## yhdZ (Uncharacterized amino-acid ABC transporter ATP-binding protein YhdZ) in Escherichia coli

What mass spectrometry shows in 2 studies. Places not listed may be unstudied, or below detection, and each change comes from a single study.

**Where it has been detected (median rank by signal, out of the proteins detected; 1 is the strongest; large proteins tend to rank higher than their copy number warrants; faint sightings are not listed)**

- cultured cells [rank 1800 of 2700 (1 study)]
- biofilm [rank 1800 of 2500 (1 study)]

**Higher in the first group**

- fur ryhB double deletion vs wild type, anaerobic growth — uropathogenic Escherichia coli CFT073 cells grown in MOPS glucose minimal medium — 5x (n=3)

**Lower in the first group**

- TMN vs water control — biofilms of Escherichia coli strain Ec775 — 1.7x (n=4)
- aerobic vs anaerobic growth, wild type — uropathogenic Escherichia coli CFT073 cells grown in MOPS glucose minimal medium — 8.4x (n=3)